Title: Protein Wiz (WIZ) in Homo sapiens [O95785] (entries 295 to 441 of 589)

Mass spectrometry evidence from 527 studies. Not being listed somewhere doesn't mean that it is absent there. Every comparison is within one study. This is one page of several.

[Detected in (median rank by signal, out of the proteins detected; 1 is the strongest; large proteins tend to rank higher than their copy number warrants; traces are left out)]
PANC-1 cells	rank 4100 of 7200 (4 studies, 3800 to 4500)
A549-ACE2 cells	rank 3700 of 5700 (2 studies, 3300 to 4000)
pancreatic cancer cells	rank 3900 of 6300 (3 studies, 1400 to 5500)
MEG-01 cells	rank 4200 of 7300 (2 studies, 3800 to 4500)
LPS141 cells	rank 4000 of 6600 (1 study)
IGROV1 cells	rank 3500 of 5200 (1 study)
CD8+ CAR-T cells	rank 3900 of 6400 (1 study)
liver sinusoidal endothelial cells	rank 4100 of 6800 (1 study)
SNU-C5 cells	rank 4400 of 8000 (1 study)
iPSC-derived microglia	rank 4000 of 6500 (1 study)
dermal fibroblasts	rank 4000 of 6400 (3 studies, 2400 to 5600)
iPSC-derived dopaminergic neurons	rank 4700 of 8800 (1 study)
AC16 cells	rank 4000 of 6500 (2 studies, 3900 to 4100)
valve interstitial cells	rank 4400 of 7600 (1 study)
iPSC-derived astrocytes	rank 4200 of 6900 (2 studies, 3700 to 4700)
colorectal tumor	rank 5000 of 10000 (1 study)
A673 cells	rank 3900 of 5900 (2 studies, 3700 to 4100)
lymphoma cell lines	rank 4800 of 9100 (1 study)
tumor pericytes	rank 3800 of 5600 (1 study)
naive T cells	rank 3700 of 5400 (1 study)
colon organoids	rank 4400 of 7500 (1 study)
HMy2.C1R cells	rank 4500 of 7700 (1 study)
memory T cells	rank 3800 of 5500 (1 study)
HMC3 cells	rank 4700 of 8100 (2 studies, 4100 to 5200)
GP2d cells	rank 4200 of 6700 (1 study)
OVCAR-8 cells	rank 4200 of 6600 (1 study)
adrenal gland	rank 4100 of 6300 (1 study)
A2780 cells	rank 4500 of 7600 (2 studies, 4100 to 5000)
HCCLM3 cells	rank 4000 of 5800 (1 study)
iPSC-derived midbrain progenitor cells	rank 4300 of 6700 (1 study)
retinal pigment epithelium	rank 4400 of 7100 (1 study)
granulosa cells	rank 4000 of 5700 (1 study)
pericytes (Homo sapiens with Severe acute respiratory syndrome coronavirus 2)	rank 4300 of 6500 (1 study)
trophectoderm-like cells	rank 5000 of 8600 (1 study)
pancreatic tumor	rank 4900 of 8200 (2 studies, 4500 to 5300)
KM12C cells	rank 4500 of 6800 (1 study)
1BR3-hTERT cells	rank 4700 of 7400 (1 study)
iPSC-derived endothelial cells	rank 4500 of 6700 (1 study)
pericytes (Homo sapiens with Human immunodeficiency virus 1 with Severe acute respiratory syndrome coronavirus 2)	rank 4500 of 6500 (1 study)
brain endothelial cells	rank 5100 of 8500 (1 study)
SW1990 cells	rank 4700 of 7000 (1 study)
mesangial cells	rank 4600 of 6800 (1 study)
aortic endothelial cells	rank 5200 of 8600 (1 study)
cholangiocytes	rank 4900 of 7500 (1 study)
hTERT RPE-1 cells	rank 4800 of 7100 (3 studies, 680 to 5000)
WM239A cells	rank 4900 of 7200 (1 study)
lung endothelial cells	rank 5600 of 8500 (1 study)
PSN1 cells	rank 5800 of 8900 (1 study)
kidney endothelial cells	rank 5700 of 8500 (1 study)

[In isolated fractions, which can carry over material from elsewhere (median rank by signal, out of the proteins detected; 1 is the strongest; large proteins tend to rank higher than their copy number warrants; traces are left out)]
RPE1 cells, DNA-protein cross-links	rank 270 of 2200 (1 study)
HEK293 cells, polysome fractions 11-20	rank 350 of 2300 (1 study)
RPE1 cells, chromatin	rank 500 of 4600 (1 study)
fibroblasts, nucleus	rank 770 of 6600 (1 study)
fibroblasts, nucleus (Homo sapiens with Murine respirovirus)	rank 780 of 6600 (1 study)
HEK293 cells, chromatin	rank 660 of 4500 (1 study)
HAP1 cells, mitochondria	rank 660 of 2700 (1 study)
KBM-7 cells, chromatin	rank 820 of 3200 (1 study)
Huh7 cells, nucleus	rank 980 of 4200 (1 study)
HEK293F cells, nucleus	rank 1100 of 5100 (1 study)
HEK293 cells, Sarkosyl-soluble fraction	rank 980 of 3300 (1 study)

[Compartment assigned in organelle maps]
nucleus, including speckles	HCC827 cells, NCI-H322 cells, U251 cells
nucleus	NCI-H1975 cells, NCI-H2009 cells, HEK293 cells
chromatin	U2OS cells, A549 cells

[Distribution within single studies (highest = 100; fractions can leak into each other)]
bone cancer cell lines 100, autonomic ganglia cancer cell lines 96, prostate cancer cell lines 91, endometrium cancer cell lines 75, down to pleura cancer cell lines 35
HCC1143 cells 100, CAL-51 cells 56, MCF7 cells 54, HCC1419 cells 50, down to SUM149PT cells 45
embryoid bodies 100, induced pluripotent stem cells 72, foreskin fibroblasts 57
RKO cells 100, induced pluripotent stem cells 64, HT-29 cells 49
KG-1a cells 100, RS4;11 cells 91, UT-7 cells 84, EOL-1 cells 78, down to HL-60 cells 34
KYSE-270 cells 100, TT cells 52, SU.86.86 cells 41, COR-L24 cells 29
CAL-33 cells 100, SK-N-AS cells 99, HEK293T cells 89, Jurkat cells 37
SK-MEL-147 cells 100, NCI-H1975 cells 84, LPS141 cells 81, MCF7 cells 74, down to A431 cells 37
MIA PaCa-2 cells 100, HPAC cells 62, Panc 10.05 cells 48, PANC-1 cells 30, down to SW1990 cells 19
MCF7 cells 100, HEK293 cells 54, RKO cells 44, K562 cells 33, down to HepG2 cells 5
fractions of neural stem cells: nucleus 100, whole 43, cytosol 23

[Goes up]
human BT-549 breast cancer cells vs human MCF-10A breast epithelial cells; BT-549 triple-negative breast cancer cells vs non-tumorigenic MCF-10A cells: 2.8× (n=9)
embryoid bodies differentiated from human hi12 iPSCs vs human hi12 induced pluripotent stem cells; embryoid bodies vs iPSCs: 1.3× (n=3)
laser-microdissected epithelial cells from human fallopian tube lesions and high-grade serous carcinoma; invasive carcinoma vs FOXJ1-negative epithelium: 1.7× (n=6)
human HEK293T cells; cPDS vs untreated: 1.6× (n=5)
human KOLF2.1J iPSCs differentiated into neurons in culture; day 3 of neuronal differentiation vs undifferentiated iPSCs: 1.5× (n=5)
human Ff-I01 iPSCs differentiated into hepatocyte-like cells in 2D culture; day 7 of differentiation vs day 0 iPSCs: 1.3× (n=3)
human Ff-I01 iPSCs differentiated into hepatocyte-like cells in 2D culture; day 11 of differentiation vs day 0 iPSCs: 1.4× (n=3)
formalin-fixed paraffin-embedded liver tissue from patients with hepatocellular carcinoma; lymphocyte-rich hepatocellular carcinoma vs adjacent normal tissue: 1.8× (n=13)
early-stage non-small cell lung cancer tumours; large cell neuroendocrine carcinoma vs adenocarcinoma: 1.6× (n=10)
human MDA-MB-231 breast cancer cells vs human MCF-10A breast epithelial cells; MDA-MB-231 triple-negative breast cancer cells vs non-tumorigenic MCF-10A cells: 2× (n=9)
human pluripotent stem cells differentiating into cerebral organoids; 8 days vs 0 min of differentiation: 1.3× (n=4)

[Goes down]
human 22Rv1 prostate cancer cells; PeS-9 (4 µM, 48 h) vs DMSO vehicle: 2.6× (n=3)
human A549 lung adenocarcinoma cells; bleomycin (60 ug/mL, 72 h) vs DMSO control: 1.8× (n=5)
primary normal human bronchial epithelial cells (NHBE) grown in culture; SARS-CoV-2 infection vs mock, both vehicle-treated: quantified only in mock vehicle (n=6)
human cerebral organoids derived from stem cells; day 120 vs day 0 of differentiation: 1.4× (n=4)
10-week cortical organoids differentiated from human induced pluripotent stem cells vs human induced pluripotent stem cells (UCLiOO017-A-1 line); cortical organoids (IDMA medium) vs undifferentiated iPSCs: 1.8× (n=3)
patient-derived GNS166 glioma stem cells cultured as adherent neural stem cell cultures; 5 µM FRB44 vs untreated: 1.8× (n=4)
patient-derived GNS166 glioma stem cells cultured as adherent neural stem cell cultures; 5 µM FRB56 vs untreated: 1.8× (n=4)
human HCCLM3 hepatocellular carcinoma cells; TGFB1 (10 ng/mL, 48 h) vs untreated: 4.6× (n=3)
urea-soluble insoluble fraction of human HEK293 cells transfected with huntingtin exon 1 constructs; Httex1 72Q vs Httex1 16Q: 1.9× (n=3)
human FreeStyle 293-F (HEK293) suspension cells; AAV5 triple transfection (72 h) vs mock transfection: 1.5× (n=3)
human HEK293 cells; CC-885 (1 µM, 24 h) vs DMSO: 1.4× (n=3)
CD34-positive hematopoietic stem cells from mobilized peripheral blood of healthy donors, expanded in vitro; 14 days on 3D PDMS scaffolds vs day 0: 1.5× (n=4)
human hTERT RPE-1 retinal pigment epithelial cells; ionizing radiation-induced senescence vs proliferating cells: 1.8× (n=4)
human Huh7.5 hepatoma cells transduced with lentivirus; dengue virus 2 infection vs mock, in empty-vector control cells: 3.1× (n=5)
NP-40-soluble fraction of human IMR90 lung fibroblasts; replicative senescent vs proliferative, both ATP-supplemented: 1.5× (n=4)
proliferative early-passage human IMR90 lung fibroblasts; Inflachromene (5 days) vs untreated: 2× (n=3)
proliferative early-passage human IMR90 lung fibroblasts; serum starvation (0.01% FBS, 1 day) vs complete medium: 1.7× (n=3)
H9 human embryonic stem cells differentiating into induced neurons by NGN2 induction; day 1 vs day 0 of neuronal differentiation: 1.5× (n=2)
H9 human embryonic stem cells differentiating into induced neurons by NGN2 induction; day 2 vs day 0 of neuronal differentiation: 1.9× (n=2)
H9 human embryonic stem cells differentiating into induced neurons by NGN2 induction; day 4 vs day 0 of neuronal differentiation: 1.8× (n=2)
H9 human embryonic stem cells differentiating into induced neurons by NGN2 induction; day 6 vs day 0 of neuronal differentiation: 2.3× (n=2); this study has 2 more such comparisons
human iPSC-derived cells carrying doxycycline-inducible NGN2, cultured feeder-free; day 7 of neuronal induction vs undifferentiated iPSCs: 2× (n=3)
human iPSC-derived cells carrying doxycycline-inducible NGN2, cultured feeder-free; day 14 of neuronal induction vs undifferentiated iPSCs: 1.9× (n=3)
human iPSC-derived cardiomyocytes; day 60 vs day 5 of maturation, cTnC D65A mutant: 7.5× (n=3)
human iPSC-derived endothelial cells vs human induced pluripotent stem cells; iPSC-derived endothelial cells (day 21) vs undifferentiated iPSCs: 2.9× (n=3)
human KOLF2.1J iPSCs differentiated into neurons in culture; day 14 of neuronal differentiation vs undifferentiated iPSCs: 1.7× (n=5)
human KOLF2.1J iPSCs differentiated into neurons in culture; day 21 of neuronal differentiation vs undifferentiated iPSCs: 2× (n=5)
human KOLF2.1J iPSCs differentiated into neurons in culture; day 28 of neuronal differentiation vs undifferentiated iPSCs: 3× (n=5)
human Ff-I01 iPSCs differentiated into hepatocyte-like cells in 2D culture; day 21 of differentiation vs day 0 iPSCs: 1.7× (n=3)
human jejunal enteroids derived from adult stem cells; apical-out suspension culture vs Matrigel culture, both in differentiation medium for 6 days: 3.4× (n=4)
human LNCaP cells grown in charcoal-stripped serum medium; 10 nM R1881 vs ethanol vehicle: 1.7× (n=3)
human MCF-7 breast cancer cells; FGF2 (24 h) vs control: 1.6× (n=3)
human MDA-MB-231 breast cancer cells; palbociclib (7 days) vs DMSO, in serum-containing medium: 2.1× (n=2)
human MDA-MB-231 breast cancer cells; palbociclib (7 days) vs DMSO, serum-free medium for the last 24 h: 1.7× (n=3)
human MDA-MB-231 triple-negative breast cancer cells; radioresistant vs parental (radiosensitive): 2.5× (n=3)
human MM.1S multiple myeloma cells; YKL-06-102 (24 h) vs DMSO: 1.4× (n=2)
human NCI-H510 small cell lung cancer cells with doxycycline-inducible ONECUT2; ONECUT2 induction with doxycycline vs uninduced: 1.7× (n=4)
human OV231 ovarian cancer cells; wheldone (1 µM, 24 h) vs DMSO: 1.5× (n=3)
human PANC-1 pancreatic cancer cells; RMC-7977 (168 h) vs DMSO: 1.7× (n=3)
human pancreatic ductal adenocarcinoma cells; JWJ-01-306 (3 days) vs DMSO: 3.4× (n=3)
human pancreatic ductal adenocarcinoma cells; sotorasib plus JWJ-01-306 vs sotorasib alone (3 days): 9.1× (n=3)
human pancreatic ductal adenocarcinoma cells; JWJ-01-306 (5 days) vs DMSO: 4.9× (n=3)
human pancreatic ductal adenocarcinoma cells; sotorasib plus JWJ-01-306 vs sotorasib alone (5 days): 7.7× (n=3)
pancreatic cells differentiated in vitro from human embryonic stem cell line HUES8; day 59 duct-like organoids vs day 13 pancreatic progenitors: 1.5× (n=3)
primary proximal tubular epithelial cells cultured from human kidney; hypoxia (1% O2, 24 h) vs normoxia (20% O2, 24 h): 1.4× (n=3)
human ReNcell neural stem cells differentiated into neurons; day 8 vs day 0 of neuronal induction, 2D culture: 1.7× (n=2)
human ReNcell neural stem cells differentiated into neurons; day 18 vs day 0 of neuronal induction, 2D culture: 2.1× (n=2)
human ReNcell neural stem cells differentiated into neurons; day 8 vs day 0 of neuronal induction, 3D culture: 1.3× (n=2)
human ReNcell neural stem cells differentiated into neurons; day 18 vs day 0 of neuronal induction, 3D culture: 1.6× (n=2)
human RPE1 cells arrested in G1 with palbociclib; enlarged cells vs contact-inhibited cells, both in palbociclib for 6 days: 1.4× (n=3)
human SH-SY5Y neuroblastoma cells; differentiation for 10 days vs undifferentiated, wild type: 1.6× (n=3)
intact dorsal forebrain-enriched telencephalic organoids grown from human H9 embryonic stem cells; day 60 vs day 40: 1.4× (n=3)
tissue-engineered human veins; reconditioning with whole blood vs decellularized: 1.5× (n=15)
human WERI-RB1 retinoblastoma cells; etoposide-resistant WERI-ETOR vs parental WERI-RB1: 1.7× (n=5)
human WI-38 fibroblast cells; aging vs control: 1.9×

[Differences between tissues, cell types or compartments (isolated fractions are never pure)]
Homo sapiens CD4+ T cells; nucleus vs cytosol, resting cells: 7.4× higher (n=3)
Homo sapiens cultured cells; nucleus vs cytoplasm in mock-infected cells: 160× higher (n=4)
Homo sapiens; foreskin fibroblasts vs H9 embryonic stem cells: 1.3× lower (n=3)
Homo sapiens HEK293F cells; nuclear fraction vs cytoplasmic fraction: 24× higher (n=4)
Homo sapiens; HepG2 cells vs PH5CH hepatocytes: 2.1× lower (n=3)
Homo sapiens; HT-29 cells vs iPSCs: 1.3× lower (n=3)
Homo sapiens; HUVECs vs iPSCs: 2.2× lower (n=3)